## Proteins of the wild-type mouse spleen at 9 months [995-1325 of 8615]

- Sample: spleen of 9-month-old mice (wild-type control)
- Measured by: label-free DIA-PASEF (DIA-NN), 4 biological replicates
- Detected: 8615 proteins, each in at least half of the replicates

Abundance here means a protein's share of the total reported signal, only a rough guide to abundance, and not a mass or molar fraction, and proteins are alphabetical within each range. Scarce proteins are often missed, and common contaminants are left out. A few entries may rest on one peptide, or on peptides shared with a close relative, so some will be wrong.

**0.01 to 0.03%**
- Abcf1 (ATP-binding cassette sub-family F member 1)
- Ablim1 (Actin-binding LIM protein 1)
- Acaa1a (3-ketoacyl-CoA thiolase A, peroxisomal)
- Acaca (Acetyl-CoA carboxylase 1)
- Acot9 (Acyl-coenzyme A thioesterase 9, mitochondrial)
- Acsl1 (Long-chain-fatty-acid--CoA ligase 1)
- Actg2 (Actin, gamma-enteric smooth muscle)
- Actl6a (Actin-like protein 6A)
- Actr1b (Beta-centractin)
- Acyp1 (Acylphosphatase-1)
- Add1 (Alpha-adducin)
- Adsl (Adenylosuccinate lyase)
- Agl (Glycogen debranching enzyme)
- Ahsp (Alpha-hemoglobin-stabilizing protein)
- Akr1e2 (1,5-anhydro-D-fructose reductase)
- Alad (Delta-aminolevulinic acid dehydratase)
- Aldh18a1 (Delta-1-pyrroline-5-carboxylate synthase)
- Aldh4a1 (Delta-1-pyrroline-5-carboxylate dehydrogenase, mitochondrial)
- Aldh7a1 (Alpha-aminoadipic semialdehyde dehydrogenase)
- Anxa4 (Annexin A4)
- Ap1b1 (AP-1 complex subunit beta-1)
- Ap1g1 (AP-1 complex subunit gamma-1)
- Ap1m1 (AP-1 complex subunit mu-1)
- Ap2a1 (AP-2 complex subunit alpha-1)
- Ap3b1 (AP-3 complex subunit beta-1)
- Aprt (Adenine phosphoribosyltransferase)
- Arap1 (Arf-GAP with Rho-GAP domain, ANK repeat and PH domain-containing protein 1)
- Arf4 (ADP-ribosylation factor 4)
- Arfgap2 (ADP-ribosylation factor GTPase-activating protein 2)
- Arhgap17 (Rho GTPase-activating protein 17)
- Arhgef2 (Rho guanine nucleotide exchange factor 2)
- Arpc5l (Actin-related protein 2/3 complex subunit 5-like protein)
- As3mt (Arsenite methyltransferase)
- Asrgl1 (Isoaspartyl peptidase/L-asparaginase)
- Atl3 (Atlastin-3)
- Atp5pf (ATP synthase peripheral stalk subunit F6, mitochondrial)
- Atp5po (ATP synthase peripheral stalk subunit OSCP, mitochondrial)
- Bag6 (Large proline-rich protein BAG6)
- Baz1b (Tyrosine-protein kinase BAZ1B)
- Bcat2 (Branched-chain-amino-acid aminotransferase, mitochondrial)
- Bclaf1 (Bcl-2-associated transcription factor 1)
- Bgn (Biglycan)
- Blmh (Bleomycin hydrolase)
- Bphl (Serine hydrolase BPHL)
- C4b (Complement C4-B)
- Camk2d (Calcium/calmodulin-dependent protein kinase type II subunit delta)
- Caprin1 (Caprin-1)
- Cars1 (Cysteine--tRNA ligase, cytoplasmic)
- Casp1 (Caspase-1)
- Cbln4 (Cerebellin-4)
- Ccar2 (Cell cycle and apoptosis regulator protein 2)
- Cdc5l (Cell division cycle 5-like protein)
- Cdv3 (Protein CDV3)
- Celf2 (CUGBP Elav-like family member 2)
- Ces1c (Carboxylesterase 1C)
- Clca3a1 (Calcium-activated chloride channel regulator 3A-1)
- Clip1 (CAP-Gly domain-containing linker protein 1)
- Cmtr1 (Cap-specific mRNA (nucleoside-2'-O-)-methyltransferase 1)
- Cnn3 (Calponin-3)
- Cnot1 (CCR4-NOT transcription complex subunit 1)
- Cnrip1 (CB1 cannabinoid receptor-interacting protein 1)
- Comt (Catechol O-methyltransferase)
- Cops2 (COP9 signalosome complex subunit 2)
- Coro1c (Coronin-1C)
- Cox6c (Cytochrome c oxidase subunit 6C)
- Cpne1 (Copine-1)
- Cpox (Oxygen-dependent coproporphyrinogen-III oxidase, mitochondrial)
- Cpt1a (Carnitine O-palmitoyltransferase 1, liver isoform)
- Creld2 (Protein disulfide isomerase Creld2)
- Crip2 (Cysteine-rich protein 2)
- Crlf3 (Cytokine receptor-like factor 3)
- Cryl1 (Lambda-crystallin homolog)
- Csde1 (Cold shock domain-containing protein E1)
- Ctbp1 (C-terminal-binding protein 1)
- Ctnnd1 (Catenin delta-1)
- Ctsc (Dipeptidyl peptidase 1)
- Cul1 (Cullin-1)
- Cyb5b (Cytochrome b5 type B)
- Cyp8b1 (7-alpha-hydroxycholest-4-en-3-one 12-alpha-hydroxylase)
- Dad1 (Dolichyl-diphosphooligosaccharide--protein glycosyltransferase subunit DAD1)
- Ddx23 (Probable ATP-dependent RNA helicase DDX23)
- Decr1 (2,4-dienoyl-CoA reductase [(3E)-enoyl-CoA-producing], mitochondrial)
- Dhrs1 (Dehydrogenase/reductase SDR family member 1)
- Diaph1 (Protein diaphanous homolog 1)
- Dkc1 (H/ACA ribonucleoprotein complex subunit DKC1)
- Dlat (Dihydrolipoyllysine-residue acetyltransferase component of pyruvate dehydrogenase complex, mitochondrial)
- Dnaja2 (DnaJ homolog subfamily A member 2)
- Dnajc13 (DnaJ heat shock protein family (Hsp40) member C13)
- Dnajc8 (DnaJ homolog subfamily C member 8)
- Dnajc9 (DnaJ homolog subfamily C member 9)
- Dynll2 (Dynein light chain 2, cytoplasmic)
- Ecpas (Proteasome adapter and scaffold protein ECM29)
- Eif2s2 (Eukaryotic translation initiation factor 2 subunit 2)
- Eif3i (Eukaryotic translation initiation factor 3 subunit I)
- Eif4e (Eukaryotic translation initiation factor 4E)
- Eif4g2 (Eukaryotic translation initiation factor 4 gamma 2)
- Elob (Elongin-B)
- Emilin1 (EMILIN-1)
- Epb41l3 (Band 4.1-like protein 3)
- Eps15 (Epidermal growth factor receptor substrate 15)
- Etf1 (Eukaryotic peptide chain release factor subunit 1)
- Ethe1 (Persulfide dioxygenase ETHE1, mitochondrial)
- Evl (Ena/VASP-like protein)
- F13a1 (Coagulation factor XIII A chain)
- F2 (Prothrombin)
- FAM120A (Constitutive coactivator of PPAR-gamma-like protein 1)
- Farsa (Phenylalanine--tRNA ligase alpha subunit)
- Fhl1 (Four and a half LIM domains protein 1)
- Fhod1 (FH1/FH2 domain-containing protein 1)
- Fkbp2 (Peptidyl-prolyl cis-trans isomerase FKBP2)
- Fnbp1 (Formin-binding protein 1)
- Gar1 (H/ACA ribonucleoprotein complex subunit 1)
- Gbe1 (1,4-alpha-glucan-branching enzyme)
- Gbp9 (cDNA sequence BC057170)
- Gclc (Glutamate--cysteine ligase catalytic subunit)
- Gclm (Glutamate--cysteine ligase regulatory subunit)
- Gdi1 (Rab GDP dissociation inhibitor alpha)
- Get3 (ATPase GET3)
- Glrx3 (Glutaredoxin-3)
- Glul (Glutamine synthetase)
- Gm2a (Ganglioside GM2 activator)
- Gnas (Guanine nucleotide-binding protein G(s) subunit alpha isoforms XLas)
- Golgb1 (Golgb1 protein)
- Gpd1 (Glycerol-3-phosphate dehydrogenase [NAD(+)], cytoplasmic)
- Grhpr (Glyoxylate reductase/hydroxypyruvate reductase)
- Grk2 (Beta-adrenergic receptor kinase 1)
- Gsr (Glutathione reductase, mitochondrial)
- Gstm2 (Glutathione S-transferase Mu 2)
- H2ac21 (Histone H2A type 2-B)
- Hagh (Hydroxyacylglutathione hydrolase, mitochondrial)
- Hal (Histidine ammonia-lyase)
- Hbat1 (Alpha-globin)
- Hdac1 (Histone deacetylase 1)
- Hemgn (Hemogen)
- Hk3 (Hexokinase-3)
- Hmgn5 (High mobility group nucleosome-binding domain-containing protein 5)
- Hmox2 (Heme oxygenase 2)
- Hp (Haptoglobin)
- Hpcal1 (Hippocalcin-like protein 1)
- Hpd (4-hydroxyphenylpyruvate dioxygenase)
- Hprt1 (Hypoxanthine-guanine phosphoribosyltransferase)
- Hsd11b1 (11-beta-hydroxysteroid dehydrogenase 1)
- Hsd17b10 (3-hydroxyacyl-CoA dehydrogenase type-2)
- Hsph1 (Heat shock protein 105 kDa)
- Iah1 (Isoamyl acetate-hydrolyzing esterase 1 homolog)
- Icam1 (Intercellular adhesion molecule 1)
- Ik (Protein Red)
- Ikzf1 (DNA-binding protein Ikaros)
- Iqgap2 (Ras GTPase-activating-like protein IQGAP2)
- Irf2bp2 (Interferon regulatory factor 2-binding protein 2)
- Isoc1 (Isochorismatase domain-containing protein 1)
- Itga1 (Integrin alpha-1)
- Jpt2 (Jupiter microtubule associated homolog 2)
- Khdrbs1 (KH domain-containing, RNA-binding, signal transduction-associated protein 1)
- Kif13b (Kinesin family member 13B)
- Kng1 (Kininogen-1)
- Lars1 (Leucine--tRNA ligase, cytoplasmic)
- Lcp2 (Lymphocyte cytosolic protein 2)
- Letm1 (Mitochondrial proton/calcium exchanger protein)
- Lima1 (LIM domain and actin-binding protein 1)
- Lman1 (Protein ERGIC-53)
- Lrpap1 (Alpha-2-macroglobulin receptor-associated protein)
- Lrrc47 (Leucine-rich repeat-containing protein 47)
- Lyz2 (Lysozyme C-2)
- Man2b1 (Lysosomal alpha-mannosidase)
- Mapk3 (Mitogen-activated protein kinase 3)
- Mcm6 (DNA replication licensing factor MCM6)
- Me1 (NADP-dependent malic enzyme)
- Mecp2 (Methyl-CpG-binding protein 2)
- Mesd (LRP chaperone MESD)
- Metap2 (Methionine aminopeptidase 2)
- Mia3 (Transport and Golgi organization protein 1 homolog)
- Mlec (Malectin)
- Mob1b/Mob1a (MOB kinase activator 1B)
- Mogs (Mannosyl-oligosaccharide glucosidase)
- Mpp1 (55 kDa erythrocyte membrane protein)
- Mri1 (Methylthioribose-1-phosphate isomerase)
- Myh4 (Myosin-4)
- Myo18a (Unconventional myosin-XVIIIa)
- Myof (Myoferlin)
- Naa15 (N-alpha-acetyltransferase 15, NatA auxiliary subunit)
- Nap1l1 (Nucleosome assembly protein 1-like 1)
- Napa (Alpha-soluble NSF attachment protein)
- Nars1 (Asparagine--tRNA ligase, cytoplasmic)
- Ndufv1 (NADH dehydrogenase [ubiquinone] flavoprotein 1, mitochondrial)
- Nid1 (Nidogen-1)
- Nmral1 (NmrA-like family domain-containing protein 1)
- Nsun2 (RNA cytosine C(5)-methyltransferase NSUN2)
- Nt5c3a (Cytosolic 5'-nucleotidase 3A)
- Nudc (Nuclear migration protein nudC)
- Nup155 (Nuclear pore complex protein Nup155)
- Nup205 (Nucleoporin 205)
- Nup62 (Nuclear pore glycoprotein p62)
- Nup98 (Nuclear pore complex protein Nup98-Nup96)
- Ociad1 (OCIA domain-containing protein 1)
- Oxsr1 (Serine/threonine-protein kinase OSR1)
- Pacsin2 (Protein kinase C and casein kinase substrate in neurons protein 2)
- Pafah1b3 (Platelet-activating factor acetylhydrolase IB subunit alpha1)
- Pah (Phenylalanine-4-hydroxylase)
- Paics (Bifunctional phosphoribosylaminoimidazole carboxylase/phosphoribosylaminoimidazole succinocarboxamide synthetase)
- Parva (Alpha-parvin)
- Pc (Pyruvate carboxylase, mitochondrial)
- Pccb (Propionyl-CoA carboxylase beta chain, mitochondrial)
- Pdcd10 (Programmed cell death protein 10)
- Pdcd6 (Programmed cell death protein 6)
- Pdhb (Pyruvate dehydrogenase E1 component subunit beta, mitochondrial)
- Pdlim4 (PDZ and LIM domain protein 4)
- Picalm (Phosphatidylinositol-binding clathrin assembly protein)
- Plbd2 (Putative phospholipase B-like 2)
- Plin3 (Perilipin-3)
- Plpbp (Pyridoxal phosphate homeostasis protein)
- Pls3 (Plastin-3)
- Pnkp (Bifunctional polynucleotide phosphatase/kinase)
- Pnpo (Pyridoxine-5'-phosphate oxidase)
- Ppm1g (Protein phosphatase 1G)
- Ppp6r1 (Serine/threonine-protein phosphatase 6 regulatory subunit 1)
- Ppp6r3 (Serine/threonine-protein phosphatase 6 regulatory subunit 3)
- Prkacb (cAMP-dependent protein kinase catalytic subunit beta)
- Prkcd (Protein kinase C delta type)
- Prps1 (Ribose-phosphate pyrophosphokinase 1)
- Prpsap2 (Phosphoribosyl pyrophosphate synthase-associated protein 2)
- Psip1 (PC4 and SFRS1-interacting protein)
- Psmb4 (Proteasome subunit beta type-4)
- Psmc6 (26S proteasome regulatory subunit 10B)
- Psmd12 (26S proteasome non-ATPase regulatory subunit 12)
- Psmd7 (26S proteasome non-ATPase regulatory subunit 7)
- Ptgr2 (Prostaglandin reductase 2)
- Ptgs1 (Prostaglandin G/H synthase 1)
- Ptpn1 (Tyrosine-protein phosphatase non-receptor type 1)
- Puf60 (Poly(U)-binding-splicing factor PUF60)
- Q61667 (Histone H4)
- Qdpr (Dihydropteridine reductase)
- Rab2a (Ras-related protein Rab-2A)
- Rab6a (Ras-related protein Rab-6A)
- Rap1gds1 (Rap1 GTPase-GDP dissociation stimulator 1)
- Raver1 (Ribonucleoprotein PTB-binding 1)
- Rbm39 (RNA-binding protein 39)
- Rdx (Radixin)
- Rock2 (Rho-associated protein kinase 2)
- Rpl28 (Large ribosomal subunit protein eL28)
- Rpl32 (Large ribosomal subunit protein eL32)
- Rpl34 (Large ribosomal subunit protein eL34)
- Rpl35 (Large ribosomal subunit protein uL29)
- Rplp1 (Large ribosomal subunit protein P1)
- Rprd1b (Regulation of nuclear pre-mRNA domain-containing protein 1B)
- Rps23 (Small ribosomal subunit protein uS12)
- Rps6ka3 (Ribosomal protein S6 kinase alpha-3)
- Rrm1 (Ribonucleoside-diphosphate reductase large subunit)
- Rtn4 (Reticulon-4)
- S100a8 (Protein S100-A8)
- Sacm1l (Phosphatidylinositol-3-phosphatase SAC1)
- Safb (Scaffold attachment factor B1)
- Safb2 (Scaffold attachment factor B2)
- Samm50 (Sorting and assembly machinery component 50 homolog)
- Sardh (Sarcosine dehydrogenase, mitochondrial)
- Sart3 (Spliceosome associated factor 3, U4/U6 recycling protein)
- Sash3 (SAM and SH3 domain-containing protein 3)
- Sec11a (Signal peptidase complex catalytic subunit SEC11A)
- Sec24c (SEC24 homolog C, COPII coat complex component)
- Sec61a1 (Protein transport protein Sec61 subunit alpha isoform 1)
- Septin2 (Septin-2)
- Serpinb6b (NK13)
- Serpinc1 (Antithrombin-III)
- Sfxn3 (Sideroflexin-3)
- Sgpl1 (Sphingosine-1-phosphate lyase 1)
- Sh3glb1 (Endophilin-B1)
- Siglec1 (Sialoadhesin)
- Sirpa (Tyrosine-protein phosphatase non-receptor type substrate 1)
- Slc25a12 (Electrogenic aspartate/glutamate antiporter SLC25A12, mitochondrial)
- Smu1 (WD40 repeat-containing protein SMU1)
- Snca (Alpha-synuclein)
- Snrpa (U1 small nuclear ribonucleoprotein A)
- Snx3 (Sorting nexin-3)
- Snx9 (Sorting nexin-9)
- Son (Protein SON)
- Sord (Sorbitol dehydrogenase)
- Spcs2 (Signal peptidase complex subunit 2)
- Srm (Spermidine synthase)
- Srsf10 (Serine/arginine-rich splicing factor 10)
- Ssr4 (Translocon-associated protein subunit delta)
- Stat3 (Signal transducer and activator of transcription 3)
- Stat5b (Signal transducer and activator of transcription 5B)
- Stim1 (Stromal interaction molecule 1)
- Stk24 (Serine/threonine-protein kinase 24)
- Strap (Serine-threonine kinase receptor-associated protein)
- Strn3 (Striatin-3)
- Stt3b (Dolichyl-diphosphooligosaccharide--protein glycosyltransferase subunit STT3B)
- Stx7 (Syntaxin-7)
- Sucla2 (Succinate--CoA ligase [ADP-forming] subunit beta, mitochondrial)
- Suclg1 (Succinate--CoA ligase [ADP/GDP-forming] subunit alpha, mitochondrial)
- Sun2 (SUN domain-containing protein 2)
- Supt16h (FACT complex subunit SPT16)
- Supt5h (Transcription elongation factor SPT5)
- Synpo2 (Synaptopodin-2)
- Tap1 (Antigen peptide transporter 1)
- Tap2 (Antigen peptide transporter 2)
- Tecr (Very-long-chain enoyl-CoA reductase)
- Tjp1 (Tight junction protein 1)
- Tmed10 (Transmembrane emp24 domain-containing protein 10)
- Tmed9 (Transmembrane emp24 domain-containing protein 9)
- Tnks1bp1 (182 kDa tankyrase-1-binding protein)
- Tnpo1 (Transportin-1)
- Tomm34 (Mitochondrial import receptor subunit TOM34)
- Tor1aip1 (Torsin-1A-interacting protein 1)
- Ttll12 (Tubulin--tyrosine ligase-like protein 12)
- Txnrd1 (Thioredoxin reductase 1, cytoplasmic)
- U2surp (U2 snRNP-associated SURP motif-containing protein)
- Uba2 (SUMO-activating enzyme subunit 2)
- Uba7 (Ubiquitin-like modifier-activating enzyme 7)
- Ubap2l (Ubiquitin-associated protein 2-like)
- Ube2d3 (Ubiquitin-conjugating enzyme E2 D3)
- Ube2k (Ubiquitin-conjugating enzyme E2 K)
- Ube2m (NEDD8-conjugating enzyme Ubc12)
- Ube2o ((E3-independent) E2 ubiquitin-conjugating enzyme UBE2O)
- Uqcr10 (Cytochrome b-c1 complex subunit 9)
- Uqcrb (Cytochrome b-c1 complex subunit 7)
- Usp14 (Ubiquitin carboxyl-terminal hydrolase 14)
- Usp15 (Ubiquitin carboxyl-terminal hydrolase 15)
- Usp24 (Ubiquitin carboxyl-terminal hydrolase 24)
- Vcam1 (Vascular cell adhesion protein 1)
- Vdac3 (Non-selective voltage-gated ion channel VDAC3)
- Vps13c (Intermembrane lipid transfer protein VPS13C)
- Vps26a (Vacuolar protein sorting-associated protein 26A)
- Vwa8 (von Willebrand factor A domain-containing protein 8)
- Was (Actin nucleation-promoting factor WAS)
- Wasf2 (Actin-binding protein WASF2)
- Xpnpep1 (Xaa-Pro aminopeptidase 1)
- Xrn2 (5'-3' exoribonuclease 2)
- Ybx1 (Y-box-binding protein 1)
- Znf207 (BUB3-interacting and GLEBS motif-containing protein ZNF207)
- Zzef1 (Zinc finger ZZ-type and EF-hand domain-containing protein 1)